Rattus norvegicus Srpx, Sushi repeat-containing protein SRPX [Q63769]

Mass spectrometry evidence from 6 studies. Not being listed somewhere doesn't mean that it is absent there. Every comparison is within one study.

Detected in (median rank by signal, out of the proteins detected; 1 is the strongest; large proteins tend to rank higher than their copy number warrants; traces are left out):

- biotube graft | rank 200 of 1600 (1 study)
- bone marrow mesenchymal stromal cells | rank 2400 of 7300 (1 study)
- skeletal muscle | rank 2200 of 3400 (1 study)
- submandibular gland | rank 2800 of 4700 (1 study)

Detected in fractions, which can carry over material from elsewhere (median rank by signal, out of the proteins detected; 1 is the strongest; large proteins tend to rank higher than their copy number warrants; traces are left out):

- L6 myoblasts, membranes | rank 1400 of 6200 (1 study)

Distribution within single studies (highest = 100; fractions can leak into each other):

- skeletal muscle 100, lung 32

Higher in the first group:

- membrane-enriched fraction of rat L6 myoblast cell line differentiated into myotubes; 7-day myotubes vs undifferentiated myoblasts: 1.4× (n=3)

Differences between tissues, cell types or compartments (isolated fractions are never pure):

- femoral bone tissue of rats; defect callus with scaffold vs contralateral bone, non-diabetic rats, 21 days: 1.5× lower (n=4)